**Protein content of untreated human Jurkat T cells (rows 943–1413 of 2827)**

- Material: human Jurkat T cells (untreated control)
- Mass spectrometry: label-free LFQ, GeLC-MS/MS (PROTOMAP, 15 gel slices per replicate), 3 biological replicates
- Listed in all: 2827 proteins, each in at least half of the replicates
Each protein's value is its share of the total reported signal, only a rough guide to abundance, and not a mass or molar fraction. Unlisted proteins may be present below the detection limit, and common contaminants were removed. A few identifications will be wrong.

gene	protein_name	amount (ppm)	seen_in
TXNDC5	Thioredoxin domain-containing protein 5	120	3/3
GART	Trifunctional purine biosynthetic protein adenosine-3	120	3/3
SEPTIN6	Septin-6	120	3/3
LMAN2	Vesicular integral-membrane protein VIP36	120	3/3
CAPZA2	F-actin-capping protein subunit alpha-2	120	3/3
CLPP	ATP-dependent Clp protease proteolytic subunit, mitochondrial	120	3/3
VRK1	Serine/threonine-protein kinase VRK1	120	3/3
RFC4	Replication factor C subunit 4	120	3/3
HAT1	Histone acetyltransferase type B catalytic subunit	120	3/3
ATOX1	Copper transport protein ATOX1	120	3/3
SF1	Splicing factor 1	120	3/3
ETFA	Electron transfer flavoprotein subunit alpha, mitochondrial	120	3/3
PSMC3	26S proteasome regulatory subunit 6A	120	3/3
ATP6V1E1	V-type proton ATPase subunit E 1	120	3/3
GATD3	Glutamine amidotransferase-like class 1 domain-containing protein 3, mitochondrial	120	3/3
RAP1A	Ras-related protein Rap-1A	110	3/3
UCHL5	Ubiquitin carboxyl-terminal hydrolase isozyme L5	110	3/3
MRPL41	Large ribosomal subunit protein mL41	110	3/3
HMGN2/HMGN3	Non-histone chromosomal protein HMG-17	110	3/3
PYCR2	Pyrroline-5-carboxylate reductase 2	110	3/3
RAB21	Ras-related protein Rab-21	110	3/3
ILF3	Interleukin enhancer-binding factor 3	110	3/3
RSU1	Ras suppressor protein 1	110	3/3
RTCB	RNA-splicing ligase RtcB homolog	110	3/3
MYH10	Myosin-10	110	3/3
SLC3A2	Amino acid transporter heavy chain SLC3A2	110	3/3
PDCL3	Phosducin-like protein 3	110	3/3
TARDBP	TAR DNA-binding protein 43	110	3/3
CAPNS1	Calpain small subunit 1	110	3/3
ATP1B3	Sodium/potassium-transporting ATPase subunit beta-3	110	3/3
GNPNAT1	Glucosamine 6-phosphate N-acetyltransferase	110	3/3
GOLGA7	Golgin subfamily A member 7	110	3/3
EIF1AD	Probable RNA-binding protein EIF1AD	110	3/3
RBM39	RNA-binding protein 39	110	3/3
PTPRC	Receptor-type tyrosine-protein phosphatase C	110	3/3
EIF3D	Eukaryotic translation initiation factor 3 subunit D	110	3/3
EXOSC6	Exosome complex component MTR3	110	3/3
CWC15	Spliceosome-associated protein CWC15 homolog	110	3/3
CDK2	Cyclin-dependent kinase 2	110	3/3
HMOX2	Heme oxygenase 2	110	3/3
VAPB	Vesicle-associated membrane protein-associated protein B/C	110	3/3
NOP10	H/ACA ribonucleoprotein complex subunit 3	110	3/3
MRPL14	Large ribosomal subunit protein uL14m	110	3/3
EIF5B	Eukaryotic translation initiation factor 5B	110	3/3
NCBP2	Nuclear cap-binding protein subunit 2	110	3/3
PAFAH1B2	Platelet-activating factor acetylhydrolase IB subunit alpha2	110	3/3
NEK7	Serine/threonine-protein kinase Nek7	110	3/3
SPC24	Kinetochore protein Spc24	110	3/3
COMMD8	COMM domain-containing protein 8	110	3/3
CCAR2	Cell cycle and apoptosis regulator protein 2	110	3/3
PYM1	Partner of Y14 and mago	110	3/3
SNAPIN	SNARE-associated protein Snapin	110	3/3
AKR1A1	Aldo-keto reductase family 1 member A1	110	3/3
SSU72	RNA polymerase II subunit A C-terminal domain phosphatase SSU72	110	3/3
HDAC1	Histone deacetylase 1	110	3/3
RNF181	E3 ubiquitin-protein ligase RNF181	110	3/3
POLR2E	DNA-directed RNA polymerases I, II, and III subunit RPABC1	110	3/3
PAM16	Mitochondrial import inner membrane translocase subunit TIM16	110	3/3
MTX1	Metaxin-1	110	3/3
PSMC2	26S proteasome regulatory subunit 7	110	3/3
ATXN10	Ataxin-10	110	3/3
DRAP1	Dr1-associated corepressor	110	3/3
COPS7B	COP9 signalosome complex subunit 7b	110	3/3
TOMM40	Mitochondrial import receptor subunit TOM40 homolog	110	3/3
MAP4	Microtubule-associated protein 4	110	3/3
ADSL	Adenylosuccinate lyase	110	3/3
DARS1	Aspartate--tRNA ligase, cytoplasmic	110	3/3
IFT27	Intraflagellar transport protein 27 homolog	110	3/3
CHCHD4	Mitochondrial intermembrane space import and assembly protein 40	110	3/3
AASDHPPT	L-aminoadipate-semialdehyde dehydrogenase-phosphopantetheinyl transferase	110	3/3
ISCA2	Iron-sulfur cluster assembly 2 homolog, mitochondrial	110	3/3
RAE1	mRNA export factor RAE1	110	3/3
MRPL23	Large ribosomal subunit protein uL23m	110	3/3
BLMH	Bleomycin hydrolase	110	3/3
PSMC1	26S proteasome regulatory subunit 4	110	3/3
DDAH2	Putative hydrolase DDAH2	110	3/3
NR2C2AP	Nuclear receptor 2C2-associated protein	110	3/3
ORMDL1/ORMDL3	ORM1-like protein 1	110	3/3
NUMA1	Nuclear mitotic apparatus protein 1	110	3/3
SRSF5	Serine/arginine-rich splicing factor 5	100	3/3
COPS5	COP9 signalosome complex subunit 5	100	3/3
RAP1GDS1	Rap1 GTPase-GDP dissociation stimulator 1	100	3/3
RBM14	RNA-binding protein 14	100	3/3
PRKAR1A	cAMP-dependent protein kinase type I-alpha regulatory subunit	100	3/3
ACTN4	Alpha-actinin-4	100	3/3
TSNAX	Translin-associated protein X	100	3/3
MED30	Mediator of RNA polymerase II transcription subunit 30	100	3/3
NUBP2	Cytosolic Fe-S cluster assembly factor NUBP2	100	3/3
MRPL22	Large ribosomal subunit protein uL22m	100	3/3
TPRKB	EKC/KEOPS complex subunit TPRKB	100	3/3
DDRGK1	DDRGK domain-containing protein 1	100	3/3
FARSA	Phenylalanine--tRNA ligase alpha subunit	100	3/3
AP3S1	AP-3 complex subunit sigma-1	100	3/3
COMMD4	COMM domain-containing protein 4	100	3/3
SNRNP27	U4/U6.U5 small nuclear ribonucleoprotein 27 kDa protein	100	3/3
RAMACL/RAMAC	RNA guanine-N7 methyltransferase-activating subunit-like protein	100	3/3
HDHD5	Haloacid dehalogenase-like hydrolase domain-containing 5	100	3/3
PDIA4	Protein disulfide-isomerase A4	100	3/3
BCAS2	Pre-mRNA-splicing factor SPF27	100	3/3
GTF2F2	General transcription factor IIF subunit 2	100	3/3
BACC1	BPTF-associated chromatin complex component 1	100	3/3
DCTN5	Dynactin subunit 5	100	3/3
EXOSC1	Exosome complex component CSL4	100	3/3
COA4	Cytochrome c oxidase assembly factor 4 homolog, mitochondrial	100	2/3
HMGN1	Non-histone chromosomal protein HMG-14	100	2/3
MAT2B	Methionine adenosyltransferase 2 subunit beta	100	3/3
MTHFD2	Bifunctional methylenetetrahydrofolate dehydrogenase/cyclohydrolase, mitochondrial	100	3/3
PGAM5	Serine/threonine-protein phosphatase PGAM5, mitochondrial	99	3/3
COMMD1	COMM domain-containing protein 1	99	3/3
RALA	Ras-related protein Ral-A	99	3/3
GMPS	GMP synthase [glutamine-hydrolyzing]	99	3/3
ASAH1	Acid ceramidase	99	2/3
GAMT	Guanidinoacetate N-methyltransferase	99	3/3
ATP5PF	ATP synthase peripheral stalk subunit F6, mitochondrial	98	2/3
BLVRA	Biliverdin reductase A	98	3/3
MLLT11	Protein AF1q	98	3/3
IQGAP1	Ras GTPase-activating-like protein IQGAP1	98	3/3
RNF114	E3 ubiquitin-protein ligase RNF114	97	3/3
AK6	Adenylate kinase isoenzyme 6	97	3/3
RTN3	Reticulon-3	97	3/3
TRB/TRBC1/TRBC2	M1-specific T cell receptor beta chain	97	3/3
HDDC2	5'-deoxynucleotidase HDDC2	97	3/3
NDUFAF4	NADH dehydrogenase [ubiquinone] 1 alpha subcomplex assembly factor 4	97	3/3
MAIP1	m-AAA protease-interacting protein 1, mitochondrial	96	3/3
ARL8A	ADP-ribosylation factor-like protein 8A	96	3/3
AARS1	Alanine--tRNA ligase, cytoplasmic	96	3/3
DCTN2	Dynactin subunit 2	96	3/3
NUDT11/NUDT10	Diphosphoinositol polyphosphate phosphohydrolase 3-beta	96	3/3
UBE2C	Ubiquitin-conjugating enzyme E2 C	96	3/3
RFC3	Replication factor C subunit 3	96	3/3
IARS1	Isoleucine--tRNA ligase, cytoplasmic	95	3/3
HSPA1B/HSPA1A	Heat shock 70 kDa protein 1B	95	3/3
EIF2B1	Translation initiation factor eIF2B subunit alpha	95	3/3
RNPS1	RNA-binding protein with serine-rich domain 1	95	3/3
LCK	Tyrosine-protein kinase Lck	95	3/3
TIMM17B	Mitochondrial import inner membrane translocase subunit Tim17-B	95	3/3
GNB2	Guanine nucleotide-binding protein G(I)/G(S)/G(T) subunit beta-2	95	3/3
THOC7	THO complex subunit 7	95	3/3
ACADM	Medium-chain specific acyl-CoA dehydrogenase, mitochondrial	94	3/3
CSNK1A1/CSNK1A1L	Casein kinase I isoform alpha	94	3/3
GNAS	Guanine nucleotide-binding protein G(s) subunit alpha isoforms XLas	94	3/3
DUSP3	Dual specificity protein phosphatase 3	94	3/3
ZAP70	Tyrosine-protein kinase ZAP-70	94	3/3
BLOC1S1	Biogenesis of lysosome-related organelles complex 1 subunit 1	94	3/3
PCLAF	PCNA-associated factor	94	3/3
NDUFB8	NADH dehydrogenase [ubiquinone] 1 beta subcomplex subunit 8, mitochondrial	93	3/3
PSMC4	26S proteasome regulatory subunit 6B	93	3/3
HP1BP3	Heterochromatin protein 1-binding protein 3	93	3/3
SF3A2	Splicing factor 3A subunit 2	93	3/3
TAF15	TATA-binding protein-associated factor 2N	93	3/3
BOLA1	BolA-like protein 1	93	3/3
GSTM3	Glutathione S-transferase Mu 3	93	3/3
LRPPRC	Leucine-rich PPR motif-containing protein, mitochondrial	93	3/3
TMED5	Transmembrane emp24 domain-containing protein 5	93	3/3
SORD	Sorbitol dehydrogenase	92	3/3
PFKP	ATP-dependent 6-phosphofructokinase, platelet type	92	3/3
HNRNPR	Heterogeneous nuclear ribonucleoprotein R	92	3/3
POLR2D	DNA-directed RNA polymerase II subunit RPB4	92	3/3
PSMD4	26S proteasome non-ATPase regulatory subunit 4	92	3/3
SND1	Staphylococcal nuclease domain-containing protein 1	92	3/3
TIMM23	Mitochondrial import inner membrane translocase subunit Tim23	91	2/3
LZIC	Protein LZIC	91	3/3
COPE	Coatomer subunit epsilon	91	3/3
UQCC2	Ubiquinol-cytochrome c reductase complex assembly factor 2	91	3/3
PABPN1	Polyadenylate-binding protein 2	91	3/3
MCM5	DNA replication licensing factor MCM5	91	3/3
CPSF6	Cleavage and polyadenylation specificity factor subunit 6	91	3/3
MRPL40	Large ribosomal subunit protein mL40	91	3/3
SEPTIN1	Septin-1	91	3/3
MAPK3	Mitogen-activated protein kinase 3	90	3/3
GLUD1/GLUD2	Glutamate dehydrogenase 1, mitochondrial	90	3/3
RUVBL2	RuvB-like 2	90	3/3
ASDURF	ASNSD1 upstream open reading frame protein	90	3/3
WDR77	Methylosome protein WDR77	90	3/3
BDH2	Dehydrogenase/reductase SDR family member 6	89	3/3
TP53RK	EKC/KEOPS complex subunit TP53RK	89	3/3
PPP1CC	Serine/threonine-protein phosphatase PP1-gamma catalytic subunit	89	3/3
POLDIP3	Polymerase delta-interacting protein 3	89	3/3
PTPA	Serine/threonine-protein phosphatase 2A activator	89	3/3
IMP3	U3 small nucleolar ribonucleoprotein protein IMP3	89	3/3
EIF4B	Eukaryotic translation initiation factor 4B	89	3/3
SIX6/SIX3	Homeobox protein SIX6	89	3/3
TMA16	Translation machinery-associated protein 16	88	3/3
SKA2	Spindle and kinetochore-associated protein 2	88	3/3
SASH3	SAM and SH3 domain-containing protein 3	88	3/3
MPST	3-mercaptopyruvate sulfurtransferase	88	3/3
TTC1	Tetratricopeptide repeat protein 1	88	3/3
PAK2	Serine/threonine-protein kinase PAK 2	88	3/3
LEF1	Lymphoid enhancer-binding factor 1	87	3/3
BZW1	eIF5-mimic protein 2	87	3/3
UFD1	Ubiquitin recognition factor in ER-associated degradation protein 1	87	3/3
PDS5B	Sister chromatid cohesion protein PDS5 homolog B	86	3/3
SF3B3	Splicing factor 3B subunit 3	86	3/3
USP7	Ubiquitin carboxyl-terminal hydrolase 7	86	3/3
EIF3C/EIF3CL	Eukaryotic translation initiation factor 3 subunit C	86	3/3
TXN2	Thioredoxin, mitochondrial	86	2/3
SF3B4	Splicing factor 3B subunit 4	86	3/3
UBE2T	Ubiquitin-conjugating enzyme E2 T	86	3/3
PSMD2	26S proteasome non-ATPase regulatory subunit 2	86	3/3
ATP6V1D	V-type proton ATPase subunit D	86	3/3
PDF	Peptide deformylase, mitochondrial	86	3/3
COPS4	COP9 signalosome complex subunit 4	86	3/3
APIP	Methylthioribulose-1-phosphate dehydratase	86	3/3
CTPS1	CTP synthase 1	86	3/3
EXOSC4	Exosome complex component RRP41	85	3/3
PBK	Lymphokine-activated killer T-cell-originated protein kinase	85	3/3
DHX15	ATP-dependent RNA helicase DHX15	85	3/3
OLA1	Obg-like ATPase 1	85	3/3
CRKL	Crk-like protein	85	3/3
DPP3	Dipeptidyl peptidase 3	84	3/3
G6PD	Glucose-6-phosphate 1-dehydrogenase	84	3/3
EIF5	Eukaryotic translation initiation factor 5	84	3/3
POLR2G	DNA-directed RNA polymerase II subunit RPB7	84	3/3
PSPH	Phosphoserine phosphatase	84	3/3
RPN1	Dolichyl-diphosphooligosaccharide--protein glycosyltransferase subunit 1	83	3/3
RAD23B	UV excision repair protein RAD23 homolog B	83	3/3
THRAP3	Thyroid hormone receptor-associated protein 3	83	3/3
BCCIP	BRCA2 and CDKN1A-interacting protein	83	3/3
EVL	Ena/VASP-like protein	83	3/3
FAM98B	Protein FAM98B	82	3/3
UBE2G2	Ubiquitin-conjugating enzyme E2 G2	82	3/3
SRRM1	Serine/arginine repetitive matrix protein 1	82	3/3
UMPS	Uridine 5'-monophosphate synthase	82	3/3
FRG1	Protein FRG1	82	3/3
CFAP20	Cilia- and flagella-associated protein 20	82	3/3
RPL36AL	Ribosomal protein eL42-like	82	2/3
ATXN2L	Ataxin-2-like protein	82	3/3
RALY	RNA-binding protein Raly	82	3/3
IFI16	Gamma-interferon-inducible protein 16	82	3/3
RAP2B	Ras-related protein Rap-2b	81	3/3
ZC3HAV1L	Zinc finger CCCH-type antiviral protein 1-like	81	3/3
ANXA7	Annexin A7	81	3/3
TFRC	Transferrin receptor protein 1	81	3/3
TTLL12	Tubulin--tyrosine ligase-like protein 12	81	3/3
PNN	Pinin	81	3/3
LAP3	Cytosol aminopeptidase	81	3/3
CCDC12	Coiled-coil domain-containing protein 12	80	3/3
PITHD1	PITH domain-containing protein 1	80	3/3
POLR2J/POLR2J3/POLR2J2	DNA-directed RNA polymerase II subunit RPB11-a	80	3/3
UBE2D3	Ubiquitin-conjugating enzyme E2 D3	80	2/3
UBXN1	UBX domain-containing protein 1	80	3/3
NAMPT	Nicotinamide phosphoribosyltransferase	80	3/3
SMC2	Structural maintenance of chromosomes protein 2	80	3/3
SRSF10	Serine/arginine-rich splicing factor 10	80	3/3
RWDD4	RWD domain-containing protein 4	80	3/3
UXT	Protein UXT	80	3/3
EIF2S3/EIF2S3B	Eukaryotic translation initiation factor 2 subunit 3	80	3/3
PUF60	Poly(U)-binding-splicing factor PUF60	80	3/3
MYG1	MYG1 exonuclease	79	3/3
CDK5	Cyclin-dependent kinase 5	79	3/3
REEP5	Receptor expression-enhancing protein 5	79	3/3
MTX2	Metaxin-2	79	3/3
MED20	Mediator of RNA polymerase II transcription subunit 20	79	3/3
GGH	Gamma-glutamyl hydrolase	79	3/3
CNPY3	Protein canopy homolog 3	79	3/3
EFTUD2	116 kDa U5 small nuclear ribonucleoprotein component	79	3/3
KCNAB2	Voltage-gated potassium channel subunit beta-2	79	3/3
PFAS	Phosphoribosylformylglycinamidine synthase	79	3/3
PQBP1	Polyglutamine-binding protein 1	78	3/3
COMMD9	COMM domain-containing protein 9	78	3/3
MOB4	MOB-like protein phocein	78	3/3
MRPL17	Large ribosomal subunit protein bL17m	78	3/3
HEXB	Beta-hexosaminidase subunit beta	78	3/3
BPNT1	3'(2'),5'-bisphosphate nucleotidase 1	77	3/3
SNRNP40	U5 small nuclear ribonucleoprotein 40 kDa protein	77	3/3
TNPO1	Transportin-1	77	3/3
PSMD1	26S proteasome non-ATPase regulatory subunit 1	77	3/3
LAMP2	Lysosome-associated membrane glycoprotein 2	77	3/3
G3BP2	Ras GTPase-activating protein-binding protein 2	77	3/3
SRRT	Serrate RNA effector molecule homolog	76	3/3
GSTM1	Glutathione S-transferase Mu 1	76	3/3
EIF2S1	Eukaryotic translation initiation factor 2 subunit 1	76	3/3
BZW2	eIF5-mimic protein 1	76	3/3
ACOT7	Cytosolic acyl coenzyme A thioester hydrolase	76	3/3
PITPNA	Phosphatidylinositol transfer protein alpha isoform	76	3/3
GET3	ATPase GET3	76	3/3
TRAPPC2B/TRAPPC2	Trafficking protein particle complex subunit 2B	76	3/3
GATD1	Glutamine amidotransferase-like class 1 domain-containing protein 1	76	3/3
GAR1	H/ACA ribonucleoprotein complex subunit 1	75	3/3
C9orf78	Splicing factor C9orf78	75	3/3
RFC5	Replication factor C subunit 5	75	3/3
SIT1	Signaling threshold-regulating transmembrane adapter 1	75	3/3
EHD1	EH domain-containing protein 1	75	3/3
HARS1	Histidine--tRNA ligase, cytoplasmic	75	3/3
PSMF1	Proteasome inhibitor PI31 subunit	74	3/3
MRPS26	Small ribosomal subunit protein mS26	74	3/3
NUDT3	Diphosphoinositol polyphosphate phosphohydrolase 1	74	2/3
MRPL13	Large ribosomal subunit protein uL13m	74	3/3
PSMG2	Proteasome assembly chaperone 2	74	3/3
C19orf53	Leydig cell tumor 10 kDa protein homolog	74	2/3
COA3	Cytochrome c oxidase assembly factor 3 homolog, mitochondrial	73	3/3
GON7	EKC/KEOPS complex subunit GON7	73	3/3
CNOT9	CCR4-NOT transcription complex subunit 9	73	3/3
AAMDC	Mth938 domain-containing protein	73	2/3
PDLIM1	PDZ and LIM domain protein 1	73	3/3
YBX3	Y-box-binding protein 3	73	3/3
HNRNPUL1	Heterogeneous nuclear ribonucleoprotein U-like protein 1	73	3/3
ATP2A2	Sarcoplasmic/endoplasmic reticulum calcium ATPase 2	73	3/3
CUL3	Cullin-3	73	3/3
SRP68	Signal recognition particle subunit SRP68	73	3/3
OXSR1	Serine/threonine-protein kinase OSR1	73	3/3
PDHB	Pyruvate dehydrogenase E1 component subunit beta, mitochondrial	72	3/3
CD81	CD81 antigen	72	2/3
HEBP2	Heme-binding protein 2	72	3/3
DNAJB11	DnaJ homolog subfamily B member 11	72	3/3
GARS1	Glycine--tRNA ligase	72	3/3
GCLM	Glutamate--cysteine ligase regulatory subunit	72	3/3
MRPL58	Large ribosomal subunit protein mL62	71	3/3
UQCRC1	Cytochrome b-c1 complex subunit 1, mitochondrial	71	3/3
LARS1	Leucine--tRNA ligase, cytoplasmic	71	3/3
GINS2	DNA replication complex GINS protein PSF2	71	3/3
SAR1B	Small COPII coat GTPase SAR1B	71	3/3
PPP6C	Serine/threonine-protein phosphatase 6 catalytic subunit	71	3/3
CHMP1A	Charged multivesicular body protein 1a	71	3/3
LARP1	La-related protein 1	71	3/3
BCLAF1	Bcl-2-associated transcription factor 1	71	3/3
XPO1	Exportin-1	70	3/3
FBL	rRNA 2'-O-methyltransferase fibrillarin	70	3/3
PDXP	Chronophin	70	3/3
SMS	Spermine synthase	70	3/3
LIN7C	Protein lin-7 homolog C	70	3/3
ERO1A	ERO1-like protein alpha	70	3/3
LUC7L3	Luc7-like protein 3	70	3/3
PPID	Peptidyl-prolyl cis-trans isomerase D	70	3/3
BIRC5	Baculoviral IAP repeat-containing protein 5	70	3/3
YRDC	Threonylcarbamoyl-AMP synthase	69	3/3
SNRNP70	U1 small nuclear ribonucleoprotein 70 kDa	69	3/3
TIGAR	Fructose-2,6-bisphosphatase TIGAR	69	3/3
MRPS18B	Small ribosomal subunit protein mS40	69	3/3
COPS3	COP9 signalosome complex subunit 3	69	3/3
DPM1	Dolichol-phosphate mannosyltransferase subunit 1	69	3/3
EIF3B	Eukaryotic translation initiation factor 3 subunit B	68	3/3
NUP35	Nucleoporin NUP35	68	3/3
CAB39	Calcium-binding protein 39	68	3/3
RRM2	Ribonucleoside-diphosphate reductase subunit M2	68	3/3
DDX42	ATP-dependent RNA helicase DDX42	68	3/3
ZMAT2	Zinc finger matrin-type protein 2	68	2/3
PPME1	Protein phosphatase methylesterase 1	68	3/3
HPCAL1/HPCA/NCALD	Hippocalcin-like protein 1	68	3/3
TERF2IP	Telomeric repeat-binding factor 2-interacting protein 1	68	3/3
HTATSF1	17S U2 SnRNP complex component HTATSF1	68	3/3
ATP1A1	Sodium/potassium-transporting ATPase subunit alpha-1	67	3/3
PAXX	Protein PAXX	67	3/3
RPE	Ribulose-phosphate 3-epimerase	67	3/3
YARS1	Tyrosine--tRNA ligase, cytoplasmic	67	3/3
ACTN1	Alpha-actinin-1	67	3/3
MAPK1	Mitogen-activated protein kinase 1	67	3/3
VPS35	Vacuolar protein sorting-associated protein 35	67	3/3
MRRF	Ribosome-recycling factor, mitochondrial	67	3/3
TSFM	Elongation factor Ts, mitochondrial	66	3/3
SMIM12	Small integral membrane protein 12	66	2/3
DNAJA2	DnaJ homolog subfamily A member 2	66	3/3
GINS3	DNA replication complex GINS protein PSF3	66	3/3
BOLA3	BolA-like protein 3	66	2/3
OCIAD1	OCIA domain-containing protein 1	66	3/3
NIF3L1	NIF3-like protein 1	66	3/3
AP2B1	AP-2 complex subunit beta	66	3/3
PSPC1	Paraspeckle component 1	66	3/3
COMT	Catechol O-methyltransferase	65	3/3
MTCH2	Mitochondrial carrier homolog 2	65	3/3
MRPS7	Small ribosomal subunit protein uS7m	65	3/3
ACIN1	Apoptotic chromatin condensation inducer in the nucleus	65	3/3
NCAPG	Condensin complex subunit 3	65	3/3
VPS37B	Vacuolar protein sorting-associated protein 37B	65	3/3
ECHDC1	Ethylmalonyl-CoA decarboxylase	65	3/3
EXOSC8	Exosome complex component RRP43	65	3/3
ACO2	Aconitate hydratase, mitochondrial	65	3/3
GINS4	DNA replication complex GINS protein SLD5	65	3/3
TPR	Nucleoprotein TPR	64	3/3
SNX12	Sorting nexin-12	64	3/3
WBP2	WW domain-binding protein 2	64	3/3
OSGEP	tRNA N6-adenosine threonylcarbamoyltransferase	64	3/3
RBIS	Ribosomal biogenesis factor	64	2/3
MLEC	Malectin	64	3/3
NSFL1C	NSFL1 cofactor p47	64	3/3
MRPS33	Small ribosomal subunit protein mS33	63	2/3
DHPS	Deoxyhypusine synthase	63	3/3
ADSS2	Adenylosuccinate synthetase isozyme 2	63	3/3
GNAQ	Guanine nucleotide-binding protein G(q) subunit alpha	63	3/3
GOSR1	Golgi SNAP receptor complex member 1	63	3/3
COPB1	Coatomer subunit beta	63	3/3
SMARCC1	SWI/SNF complex subunit SMARCC1	63	3/3
NAA15	N-alpha-acetyltransferase 15, NatA auxiliary subunit	62	3/3
IDH1	Isocitrate dehydrogenase [NADP] cytoplasmic	62	3/3
RDH11	Retinol dehydrogenase 11	62	3/3
CNOT7	CCR4-NOT transcription complex subunit 7	62	3/3
BCAT1	Branched-chain-amino-acid aminotransferase, cytosolic	62	3/3
MAP2K2	Dual specificity mitogen-activated protein kinase kinase 2	62	3/3
WARS1	Tryptophan--tRNA ligase, cytoplasmic	62	3/3
MRPL48	Large ribosomal subunit protein mL48	62	3/3
TARS1	Threonine--tRNA ligase 1, cytoplasmic	62	3/3
FYB1	FYN-binding protein 1	62	3/3
PSMD12	26S proteasome non-ATPase regulatory subunit 12	62	3/3
HPF1	Histone PARylation factor 1	62	3/3
POLR2C	DNA-directed RNA polymerase II subunit RPB3	61	3/3
RRM1	Ribonucleoside-diphosphate reductase large subunit	61	3/3
UPF1	Regulator of nonsense transcripts 1	61	3/3
NAA20	N-alpha-acetyltransferase 20	61	3/3
EIF4A3	Eukaryotic initiation factor 4A-III	61	3/3
EIF3L	Eukaryotic translation initiation factor 3 subunit L	60	3/3
DCUN1D1	DCN1-like protein 1	60	3/3
RARS1	Arginine--tRNA ligase, cytoplasmic	60	3/3
SNF8	Vacuolar-sorting protein SNF8	60	3/3
TRAP1	Heat shock protein 75 kDa, mitochondrial	60	3/3
LRRC57	Leucine-rich repeat-containing protein 57	60	3/3
PRPF40A	Pre-mRNA-processing factor 40 homolog A	60	3/3
PPM1G	Protein phosphatase 1G	60	3/3
EMC2	ER membrane protein complex subunit 2	60	3/3
NUP93	Nuclear pore complex protein Nup93	60	3/3
NECAP2	Adaptin ear-binding coat-associated protein 2	60	3/3
OTUD6B	Deubiquitinase OTUD6B	60	3/3
ADRM1	Proteasomal ubiquitin receptor ADRM1	60	3/3
MSI2	RNA-binding protein Musashi homolog 2	60	3/3
QARS1	Glutamine--tRNA ligase	59	3/3
MRPS34	Small ribosomal subunit protein mS34	59	3/3
TRAPPC2L	Trafficking protein particle complex subunit 2-like protein	59	2/3
ABCE1	ATP-binding cassette sub-family E member 1	59	3/3
LMNB2	Lamin-B2	59	3/3
FAM32A	Protein FAM32A	59	3/3
U2SURP	U2 snRNP-associated SURP motif-containing protein	59	3/3
GATC	Glutamyl-tRNA(Gln) amidotransferase subunit C, mitochondrial	59	2/3
SNAP29	Synaptosomal-associated protein 29	59	3/3
RBM25	RNA-binding protein 25	59	3/3
GTF2B	Transcription initiation factor IIB	58	3/3
MAPRE2	Microtubule-associated protein RP/EB family member 2	58	3/3
SLC25A1	Tricarboxylate transport protein, mitochondrial	58	3/3
GSR	Glutathione reductase, mitochondrial	58	3/3
SUMF2	Inactive C-alpha-formylglycine-generating enzyme 2	58	3/3
EIF2S2	Eukaryotic translation initiation factor 2 subunit 2	58	3/3
MRTO4	mRNA turnover protein 4 homolog	58	3/3
TRAPPC5	Trafficking protein particle complex subunit 5	58	2/3
WDR82	WD repeat-containing protein 82	58	3/3
NXT1	NTF2-related export protein 1	58	2/3
SRSF11	Serine/arginine-rich splicing factor 11	58	3/3
MARS1	Methionine--tRNA ligase, cytoplasmic	58	3/3
SAE1	SUMO-activating enzyme subunit 1	57	3/3
SCO1	Protein SCO1 homolog, mitochondrial	57	3/3
NOP16	Nucleolar protein 16	57	3/3
API5	Apoptosis inhibitor 5	57	3/3
ERI3	ERI1 exoribonuclease 3	57	3/3
CSNK2A2	Casein kinase II subunit alpha'	57	3/3
GTF2I	General transcription factor II-I	57	3/3
EPDR1	Mammalian ependymin-related protein 1	57	3/3
UBE2H	Ubiquitin-conjugating enzyme E2 H	57	2/3
EMC8	ER membrane protein complex subunit 8	57	3/3
CTBP1	C-terminal-binding protein 1	57	3/3
RPA1	Replication protein A 70 kDa DNA-binding subunit	57	3/3
XPNPEP1	Xaa-Pro aminopeptidase 1	56	3/3
PPP1R7	Protein phosphatase 1 regulatory subunit 7	56	3/3
GRAP2	GRB2-related adapter protein 2	56	3/3
PRKDC	DNA-dependent protein kinase catalytic subunit	56	3/3
DNAJB6	DnaJ homolog subfamily B member 6	56	3/3
QDPR	Dihydropteridine reductase	56	3/3
PALM2AKAP2	PALM2-AKAP2 fusion protein	56	3/3
UROD	Uroporphyrinogen decarboxylase	56	3/3
SARS1	Serine--tRNA ligase, cytoplasmic	55	3/3
PRXL2A	Peroxiredoxin-like 2A	55	3/3
NUDT15	Nucleotide triphosphate diphosphatase NUDT15	55	3/3
HCFC1	Host cell factor 1	55	3/3
RAB10	Ras-related protein Rab-10	55	3/3
MAPK14	Mitogen-activated protein kinase 14	55	3/3
ATP6V1A	V-type proton ATPase catalytic subunit A	55	3/3
PPP2R2A	Serine/threonine-protein phosphatase 2A 55 kDa regulatory subunit B alpha isoform	55	3/3
SDHD	Succinate dehydrogenase [ubiquinone] cytochrome b small subunit, mitochondrial	55	2/3
BSG	Basigin	55	3/3
TUBG1/TUBG2	Tubulin gamma-1 chain	54	3/3
EXOSC5	Exosome complex component RRP46	54	3/3
TRMT10C	tRNA methyltransferase 10 homolog C	54	3/3
ILKAP	Integrin-linked kinase-associated serine/threonine phosphatase 2C	54	3/3
OXCT1	Succinyl-CoA:3-ketoacid coenzyme A transferase 1, mitochondrial	54	3/3
NSUN2	RNA cytosine C(5)-methyltransferase NSUN2	54	3/3